Proteins co-purifying with CHR4-Venus from Arabidopsis thaliana shoot-apex nuclei

CHROMATIN REMODELING 4 (CHR4) is a CHD3-type chromatin-remodelling ATPase related to PICKLE; in this study it was found to promote floral identity downstream of the endogenous flowering pathways. Nuclei were isolated from Arabidopsis apices carrying a CHR4-Venus fusion expressed from a genomic CHR4 construct. CHR4-Venus was captured with GFP-binding beads and compared with pull-downs from plants expressing free YFP from the 35S promoter.

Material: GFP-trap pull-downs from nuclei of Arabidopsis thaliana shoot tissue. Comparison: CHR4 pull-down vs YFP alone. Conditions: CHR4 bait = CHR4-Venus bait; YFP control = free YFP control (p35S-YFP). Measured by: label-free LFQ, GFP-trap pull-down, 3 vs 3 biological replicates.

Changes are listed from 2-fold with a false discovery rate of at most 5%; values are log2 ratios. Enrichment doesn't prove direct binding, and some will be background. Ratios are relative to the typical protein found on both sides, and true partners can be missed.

Of 1565 proteins tested, 70 were enriched.

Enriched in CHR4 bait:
CHR4 (Protein CHROMATIN REMODELING 4) [F4KBP5]  +8.8, 3/3 agree
FGT1 (Protein FORGETTER 1) [F4IF36]  +6.0, 3/3 agree
OBE4 (Protein OBERON 4) [Q84TI3]  +5.4, 3/3 agree
JMJ24 (E3 ubiquitin-protein ligase JMJ24) [F4HZD1]  +4.7, 3/3 agree
ATRX (Protein CHROMATIN REMODELING 20) [F4HW51]  +4.7, 3/3 agree
AT4G32620 (Enhancer of polycomb-like transcription factor protein)  +4.5, 3/3 agree
OBE1 (Protein OBERON 1) [Q9S736]  +4.2, 3/3 agree
SEP2 (Developmental protein SEPALLATA 2) [P29384]  +4.1, 3/3 agree
RAD50 (DNA repair protein RAD50) [Q9SL02]  +3.7, 3/3 agree
BSH (Chromatin structure-remodeling complex protein BSH) [P93045]  +3.6, 3/3 agree
KNAT4 (Homeobox protein knotted-1-like 4) [P48001]  +3.2, 3/3 agree
AL4 (PHD finger protein ALFIN-LIKE 4) [O81488]  +3.1, 3/3 agree

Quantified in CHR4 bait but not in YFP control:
ULP2B (Probable ubiquitin-like-specific protease 2B) [Q8L7S0]  3/3 replicates
At2g25560 (DNAJ heat shock N-terminal domain-containing protein) [AT2G25560]  3/3 replicates
OBE3 (Protein OBERON 3) [Q94B71]  3/3 replicates
SWO1 (Protein SWOLLEN 1) [F4JP43]  3/3 replicates
LUH (Transcriptional corepressor LEUNIG_HOMOLOG) [O48847]  3/3 replicates
At3g19895 (RING/U-box superfamily protein) [AT3G19895]  3/3 replicates
SPL11 (Squamosa promoter-binding-like protein 11) [Q9FZK0]  3/3 replicates
WAPL1 (Wings apart-like protein 1) [F4I7C7]  3/3 replicates
LFR (Armadillo repeat-containing protein LFR) [Q9LS90]  3/3 replicates
BLH4 (BEL1-like homeodomain protein 4) [Q94KL5]  3/3 replicates
CHR28 (Helicase-like transcription factor CHR28) [Q94BR5]  3/3 replicates
ATX4 (Histone-lysine N-methyltransferase ATX4) [Q9SUE7]  3/3 replicates
TRB1 (Telomere repeat-binding factor 1) [Q8VWK4]  3/3 replicates
At2g36720 (Acyl-CoA N-acyltransferase with RING/FYVE/PHD-type zinc finger domain) [AT2G36720]  3/3 replicates
WRKY39 (Probable WRKY transcription factor 39) [Q9SR07]  3/3 replicates
At3g58630 (sequence-specific DNA binding transcription factors) [AT3G58630]  3/3 replicates
ATX2 (Histone-lysine N-methyltransferase ATX2) [P0CB22]  3/3 replicates
ANT (AP2-like ethylene-responsive transcription factor ANT) [Q38914]  3/3 replicates
AGL6 (Agamous-like MADS-box protein AGL6) [P29386]  3/3 replicates
JMJ28 (Lysine-specific demethylase JMJ28) [Q8H1S7]  3/3 replicates
AT2G25760 (Protein kinase family protein)  3/3 replicates
CHR27 (Helicase-like transcription factor CHR27) [Q9LHE4]  3/3 replicates
FES1 (Protein FRIGIDA-ESSENTIAL 1) [Q84VG7]  3/3 replicates
IDM1 (Increased DNA methylation 1) [F4IXE7]  3/3 replicates
PHL (Protein PHYTOCHROME-DEPENDENT LATE-FLOWERING) [F4IDB2]  3/3 replicates
NAC025 (NAC transcription factor 25) [Q8GY42]  3/3 replicates
AGL5 (Agamous-like MADS-box protein AGL5) [P29385]  3/3 replicates
At1g04790 (RING/U-box superfamily protein) [AT1G04790]  3/3 replicates
NDX (Nodulin homeobox) [F4JI44]  3/3 replicates
BLH10 (BEL1-like homeodomain protein 10) [Q9FXG8]  3/3 replicates
AT5G10710 (INVOLVED IN: chromosome segregation, cell division)  3/3 replicates
At1g79020 (Enhancer of polycomb-like transcription factor protein) [AT1G79020]  3/3 replicates
TCP24 (Transcription factor TCP24) [Q9C758]  3/3 replicates
At3g08020 (PHD finger family protein) [AT3G08020]  3/3 replicates
At1g24290 (AAA-type ATPase family protein) [AT1G24290]  3/3 replicates
TCP13 (Transcription factor TCP13) [Q9S7W5]  3/3 replicates
AT3G22220 (hAT transposon superfamily)  3/3 replicates
ARF3/ARF8/ARF4/… (Auxin response factor 3) [O23661]  3/3 replicates
VIL1 (VIN3-like protein 1) [Q9LHF5]  3/3 replicates
AT5G50570 (Squamosa promoter-binding protein-like (SBP domain) transcription factor family protein)  3/3 replicates
STIPL1 (Septin and tuftelin-interacting protein 1 homolog 1) [Q9SHG6]  3/3 replicates
HULK2 (Protein HUA2-LIKE 2) [F4IN78]  3/3 replicates
MNM1 (Protein METABOLIC NETWORK MODULATOR 1) [Q8L7T9]  3/3 replicates
At3g51120 (Zinc finger CCCH domain-containing protein 44) [Q9SD34]  3/3 replicates
At1g77620 (P-loop containing nucleoside triphosphate hydrolases superfamily protein) [AT1G77620]  3/3 replicates
AT1G17680 (tetratricopeptide repeat (TPR)-containing protein)  3/3 replicates
EOL1 (Protein ENHANCER OF LHP1 1) [F4JF14]  3/3 replicates
CBC2/CBC1/CRK16/… (Serine/threonine-protein kinase 52) [Q9FGB1]  3/3 replicates
UBP23 (Ubiquitin carboxyl-terminal hydrolase 23) [Q9FPS4]  3/3 replicates
AT4G20300 (Protein of unknown function (DUF1639))  3/3 replicates
At1g60560 (SWIM zinc finger family protein) [AT1G60560]  3/3 replicates
BEL1 (Homeobox protein BEL1 homolog) [Q38897]  3/3 replicates
HDA6 (Histone deacetylase 6) [Q9FML2]  3/3 replicates
BLH2 (BEL1-like homeodomain protein 2) [Q9SW80]  3/3 replicates
CABIN1 (Calcineurin-binding protein 1) [F4JV59]  3/3 replicates
AT5G55210.1 (unknown protein)  3/3 replicates
AT3G63180 (TIC-like)  3/3 replicates
ELF6 (Lysine-specific demethylase ELF6) [Q6BDA0]  3/3 replicates

Besides CHR4 itself, the most enriched partners are chromatin-associated factors such as FORGETTER 1, the PHD proteins OBERON 1, 3 and 4, JMJ24 and the ATRX-like remodeller CHR20. Floral and meristem transcription factors, among them SEPALLATA 2, SPL11, KNAT4 and BLH4, also co-purify. The control is free YFP, which is distributed differently in the cell from a nuclear fusion protein, so part of the enrichment may reflect general chromatin association and not specific binding.